Transgelin (Tagln), Rattus norvegicus [P31232]

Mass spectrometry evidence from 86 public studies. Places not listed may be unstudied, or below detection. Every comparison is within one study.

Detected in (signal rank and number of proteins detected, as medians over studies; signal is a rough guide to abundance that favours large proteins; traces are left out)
  colon; #6 of 1800 (1 study)
  cardiac fibroblasts; #20 of 2800 (1 study)
  bone marrow mesenchymal stromal cells; #34 of 7300 (1 study)
  prostate; #28 of 3900 (1 study)
  lung; #60 of 5100 (3 studies, 53 to 220)
  spleen; #64 of 2600 (1 study)
  astrocytes; #64 of 2200 (2 studies, 36 to 93)
  primitive heart tube; #120 of 7100 (1 study)
  cardiomyocytes; #140 of 3500 (4 studies, 120 to 140)
  cardiomyocyte-neuron co-culture; #150 of 2500 (1 study)
  ovary; #200 of 2400 (1 study)
  submandibular gland; #300 of 4700 (1 study)
  heart primordium; #380 of 7200 (1 study)
  cerebral cortex; #290 of 3900 (1 study)
  bronchoalveolar lavage fluid; #120 of 470 (1 study)
  lateral septum; #340 of 3800 (1 study)
  heart left ventricle; #470 of 3300 (4 studies, 220 to 890)
  right ventricle; #480 of 3200 (2 studies, 380 to 590)
  left ventricle; #700 of 5400 (1 study)
  cochlea; #440 of 2000 (1 study)
  skeletal muscle; #530 of 2600 (2 studies, 510 to 540)
  heart ventricle; #500 of 2100 (1 study)
  testis; #600 of 3000 (4 studies, 190 to 1100)
  neurointermediate lobe of pituitary; #960 of 7400 (2 studies, 590 to 1300)
  atrial cardiomyocytes; #780 of 4400 (1 study)
  spinal cord; #940 of 6200 (3 studies, 630 to 1000)
  nucleus accumbens; #940 of 5900 (2 studies, 870 to 1000)
  trigeminal ganglion; #890 of 4800 (1 study)
  visual cortex; #590 of 1900 (1 study)
  medial prefrontal cortex; #920 of 4500 (1 study)
  heart; #650 of 2100 (13 studies, middle half 490 to 720)
  oligodendrocyte precursor cells; #830 of 3400 (1 study)
  right atrium; #1100 of 5700 (1 study)
  muscle; #560 of 1400 (1 study)
  left atrium; #1100 of 5600 (1 study)
  kidney tubules; #1200 of 5900 (1 study)
  kidney; #980 of 4000 (6 studies, 510 to 1400)
  thymus; #980 of 3800 (1 study)
  hippocampus; #1200 of 4400 (9 studies, middle half 870 to 1500)
  medial amygdala; #1300 of 4500 (1 study)
  frontal cortex; #1500 of 5800 (2 studies, 620 to 2400)
  brain; #1100 of 3100 (8 studies, middle half 730 to 1800)
  neocortex; #1200 of 3300 (1 study)
  R28 cells; #1400 of 4200 (1 study)
  glomerulus; #1700 of 6200 (1 study)
  cerebellum molecular layer; #1800 of 5100 (1 study)
  liver; #1600 of 3500 (8 studies, middle half 1600 to 2100)
  cerebellar white matter; #3200 of 4900 (1 study)

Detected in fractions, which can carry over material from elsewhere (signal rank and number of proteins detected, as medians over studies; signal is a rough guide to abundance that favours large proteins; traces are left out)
  cardiomyocytes, membranes and myofilaments; #99 of 1500 (1 study)
  L6 myoblasts, membranes; #420 of 6200 (1 study)
  juxtamedullary renal cortex, depleted of abundant proteins; #260 of 1500 (1 study)
  outer renal cortex, depleted of abundant proteins; #330 of 1500 (1 study)
  prefrontal cortex, cytosol; #320 of 1200 (2 studies, 310 to 320)

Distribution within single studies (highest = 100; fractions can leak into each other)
  right ventricle 100, left ventricle 64, left atrium 37, right atrium 29
  lung 100, spleen 87, testis 33, kidney 20, down to liver 2
  lung 100, skeletal muscle 40, testis 18, kidney 17

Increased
  right brain hemisphere of postnatal day 7 Wistar rat pups | hypoxia-ischemia with placebo vs sham surgery | 3.1x (n=12)
  heart tissue of rats | myocardial infarction vs sham operation, 15 days after operation | 3.4x (n=3)
  membrane-enriched fraction of rat L6 myoblast cell line differentiated into myotubes | 1 day of differentiation vs undifferentiated myoblasts | 1.3x (n=3)
  membrane-enriched fraction of rat L6 myoblast cell line differentiated into myotubes | 3 days of differentiation vs undifferentiated myoblasts | 1.6x (n=3)
  liver of rats | ZSF1 obese HFpEF vs WKY control | 2.1x (n=5)
  neonatal rat ventricular myocytes in culture | Tbx18 transduction vs GFP transduction | 3.1x (n=5)

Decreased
  colon tissue of rats | TNBS-induced ulcerative colitis vs untreated control | 1.7x (n=3)
  primary cells from DMBA-induced mammary tumours of female Wistar rats, expanded in culture | 3D spheroid culture vs 2D monolayer culture | 8.8x (n=5)

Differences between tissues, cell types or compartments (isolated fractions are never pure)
  Rattus norvegicus | C6 glioma cells vs astrocytes | quantified only in Astrocytes alone (n=11)
  Rattus norvegicus | cardiac fibroblasts vs cardiomyocytes | 4.1x higher (n=3)
  femoral bone tissue of rats | defect callus with scaffold vs contralateral bone, non-diabetic rats, 21 days | 1.9x higher (n=4)
  femoral bone tissue of rats | defect callus with scaffold vs contralateral bone, diabetic rats, 21 days | 1.9x higher (n=4)
  Rattus norvegicus | kidney vs lung | 4.5x lower (n=8, technical repeats)
  Rattus norvegicus | kidney vs liver | 1.6x higher (n=3)
  Rattus norvegicus | tubules vs glomeruli, after ex vivo perifusion | 2.1x higher (n=3)
  heart tissue of rats | left atrium vs left ventricle | 1.7x lower (n=3)
  Rattus norvegicus | liver vs brain | 4.2x lower (n=8, technical repeats)
  Rattus norvegicus | lung vs kidney | 5.4x higher (n=4)
  Rattus norvegicus | skeletal muscle vs liver, both fresh frozen | 5.5x higher (n=4)
  heart tissue of rats | right atrium vs right ventricle | 2.7x lower (n=3)
  Rattus norvegicus | leg muscle vs kidney | 2.5x higher (n=4)
  Rattus norvegicus | testis vs liver, both fresh frozen | 16x higher (n=4)
  Rattus norvegicus | testis vs liver | 2.2x higher (n=3)

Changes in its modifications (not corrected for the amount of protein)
  S181 phosphorylation (P31232): differentiated rat L6 myotubes | aripiprazole vs untreated | 2.1x higher (n=4)
  S181 phosphorylation (P31232): differentiated rat L6 myotubes | TPA vs untreated | 16x higher (n=3)
  S181 phosphorylation (P31232): differentiated rat L6 myotubes | hyperosmotic stress vs untreated | 3.4x higher (n=3)
  S186 phosphorylation (P31232): differentiated rat L6 myotubes | TPA vs untreated | 6.2x higher (n=3)